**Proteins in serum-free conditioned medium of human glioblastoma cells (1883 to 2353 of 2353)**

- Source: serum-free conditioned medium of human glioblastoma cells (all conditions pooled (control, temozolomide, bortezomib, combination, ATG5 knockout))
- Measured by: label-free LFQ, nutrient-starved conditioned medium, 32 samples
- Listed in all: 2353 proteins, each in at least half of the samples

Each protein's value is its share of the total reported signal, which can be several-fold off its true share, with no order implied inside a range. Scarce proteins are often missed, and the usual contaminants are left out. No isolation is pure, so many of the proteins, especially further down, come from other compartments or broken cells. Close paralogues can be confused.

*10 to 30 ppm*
- ACSS2
- AK3
- AKAP8L
- AP2S1
- ARFGAP1
- ARFGAP3
- ARHGAP18
- ARHGEF7
- ARMC9
- ATP1B3
- ATP6V1H
- BCL2L13
- BGN
- BZW2
- C1QL1
- C1RL
- C5orf22
- CCDC43
- CCN3
- CD2BP2
- CFDP1
- CHCHD4
- CHMP1B
- CHRDL1
- CHST3
- CLMP
- CNPY4
- COMMD9
- COMT
- CSMD2
- CSTF2
- CTBS
- CTSS
- CTSV
- CUL3
- CUL4A
- CXCL3/CXCL2
- DCTN3
- DCTN6
- DERA
- DIS3
- DLGAP4
- DNAJC13
- DYNLT1
- EDC4
- EGFR
- EIF2B2
- EMILIN1
- EML1
- EXOSC4
- FAM114A1
- FLRT2
- FN3KRP
- FNTB
- GAA
- GINS1
- GIT2
- GNAS
- GNE
- GNL1
- GPHN
- GSK3A
- HEG1
- HERPUD1
- HNMT
- ILKAP
- ITGAV
- KYAT1
- LCMT1
- LRP11
- LRSAM1
- LSM4
- LSM6
- MAP7D1
- MARCKSL1
- MCM7
- MIA3
- MRGBP
- MYEF2
- MYO1C
- NDRG1
- NEDD4
- NHLRC2
- NMI
- NQO2
- NR2C2AP
- NUP214
- PDCD10
- PDGFRB
- PDPR
- POFUT2
- POLE3
- POR
- PPP1R8
- PRP4K
- PRPF4
- PSMG3
- PTK2
- PTN
- PTPN23
- PTPRF
- PYM1
- QDPR
- RABL6
- RAD21
- RAD50
- RBBP6
- RBM17
- RBM25
- RBX1
- RIC8A
- RNMT
- RP2
- RPA3
- RPL11
- RPL28
- RPL29
- RPL35
- RPP30
- RTCA
- SAP30BP
- SART3
- SCLY
- SEC23IP
- SETD7
- SLAIN2
- SMARCE1
- SMC4
- SMPD1
- SNRNP40
- SNX2
- SNX5
- SRSF6
- STAMBP
- STRN
- STRN3
- TAX1BP3
- TBCC
- TGFB1I1
- TMED4
- TMF1
- TOP1
- TRAPPC3
- TXNDC15
- UBE2C
- UBE2D1/UBE2D4
- UBL4A
- UBXN7
- VAMP7
- WASF2
- WBP4
- WDR26
- XPO5
- YTHDF3

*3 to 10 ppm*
- ABCF2
- ABHD10
- ACAP2
- ADAM17
- AGA
- AIDA
- ANKFY1
- ARIH2
- ARL6IP5
- ARRDC1
- ASDURF
- ASH2L
- ATL3
- ATP6V1C1
- ATP6V1E1
- ATP6V1F
- B3GNT7
- BAG4
- BLOC1S2
- BOD1L1
- BRCC3
- C1QTNF1
- C1QTNF3
- CA12
- CADM1
- CALCOCO2
- CASK
- CBL
- CCDC22
- CCS
- CD99L2
- CDC73
- CDH4
- CEP43
- CGB7/CGB3/CGB1/…
- CHRAC1
- CHST11
- CKAP4
- CNOT3
- CNPY3
- COL3A1
- COL8A1
- COMMD4
- COX6B1
- CPSF3
- CPSF7
- CRAT
- CSF2
- CSK
- CSNK1A1/CSNK1A1L
- CTPS2
- CWC27
- CXCL5
- CYB5A
- DAP
- DCAF7
- DCK
- DCTN5
- DDX18
- DDX23
- DHFR/DHFR2
- DHX36
- DIS3L2
- DKK1
- DLAT
- DNAH5
- DNAJC2
- DNER
- DNMT1
- DOHH
- DPH5
- DPY30
- DUSP12
- EIF1B
- EIF4G2
- EMG1
- EMILIN2
- ENPP1
- EPHB2
- EPM2AIP1
- EPN1
- EPS15
- EPS8
- ERI3
- ETFA
- FAM20B
- FAM98B
- FBL
- FIP1L1
- FKBP14
- FLYWCH2
- FUBP3
- FUT11
- FXN
- GALNT7
- GAR1
- GGACT
- GID8
- GINS2
- GMDS
- GMPPA
- GNA11
- GOLIM4
- GOSR1
- GPKOW
- GSK3B
- GTPBP4
- HDGFL3
- HECTD1
- HEXIM1
- ICAM1
- IFI16
- IFT27
- IMMT
- INPP1
- IPO11
- IPO4
- IPO8
- IRF2BPL
- ITFG1
- JAM3
- KCMF1
- KIN
- KRI1
- LAMTOR3
- LANCL2
- LHPP
- LIG1
- LRPAP1
- LRPPRC
- LSM12
- LTV1
- LY96
- LYPLAL1
- MAD2L1
- MAPK3
- MAPK9
- MAPRE2
- MEMO1
- MGAT2
- MOCS2
- MRFAP1
- MRI1
- MRRF
- MRTO4
- MSH2
- MXRA7
- MYADM
- NBL1
- NCAPD2
- NCBP2
- NCOA5
- NECTIN1
- NELFB
- NELFE
- NFASC
- NFYB
- NOLC1
- NT5C
- NTAN1
- NUDCD2
- NUDT3
- NUP153
- NUP62
- OAT
- OGDH
- OPA1
- OTUD6B
- OTULIN
- OVCA2
- PARP4
- PBDC1
- PCDHB5
- PCLAF
- PCYT1A
- PCYT2
- PDGFC
- PELP1
- PEX19
- PFDN1
- PHLDB2
- PJA2
- PMPCA
- POLR2I
- POP1
- PPAT
- PPFIBP1
- PPP2R2A
- PPP4R1
- PPP4R2
- PPP4R3A
- PPP6R2
- PPT2
- PROS1
- PRPS2
- PRTFDC1
- PSMF1
- PTGDS
- PTPN12
- RABGGTB
- RANBP6
- RFTN1
- RHEB
- RHOC
- RIDA
- RMDN3
- RND3
- RNF20
- RNF25
- RNF7
- RPIA
- RPL26/RPL26L1
- RPL32
- RPL36AL/RPL36A
- RPP40
- RPS29
- RRM2
- RSL1D1
- SCAF4
- SCP2
- SCPEP1
- SEC24B
- SEMA3B
- SERPINI1
- SGCE
- SH3BGR
- SH3PXD2B
- SKIC8
- SLC38A10
- SLC7A5
- SMARCA1
- SMARCA4
- SMOC1
- SMU1
- SMYD5
- SNW1
- SNX1
- SNX6
- SORBS3
- SPC24
- SRA1
- SRP54
- SSU72
- STX10
- STX4
- SYMPK
- SYNJ2
- TACC3
- TBC1D5
- TCEAL4
- TIMP4
- TKFC
- TLL1
- TMSB15B/TMSB15A
- TOMM34
- TOP2B
- TPRKB
- TSPAN9
- TUBG1/TUBG2
- TXNDC9
- TXNL4A
- TYMS
- U2SURP
- UAP1L1
- UBA5
- UBA7
- UBE2J1
- UBE2R2
- UBQLN2
- UFL1
- URM1
- USP11
- USP8
- VAC14
- VAMP3/VAMP2
- VIRMA
- VPS25
- VPS37C
- VPS4A
- VTI1A
- WNK1
- WRAP53
- XPO6
- ZFPL1
- ZNF622
- ZNRD2
- ZW10

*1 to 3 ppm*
- ACOT9
- AFAP1L2
- AGT
- BICD2
- CACTIN
- CMAS
- DNTTIP2
- FABP3
- FGFR1
- GCN1
- GFPT2
- GIT1
- GOLPH3
- HGFAC
- HP1BP3
- ISOC2
- LEMD2
- LRP8
- MYO18A
- NLE1
- NUP85
- PACS1
- PCSK1
- PDE12
- PHF6
- PSG4
- RALB/RALA
- RIPK1
- SDF2L1
- VPS33A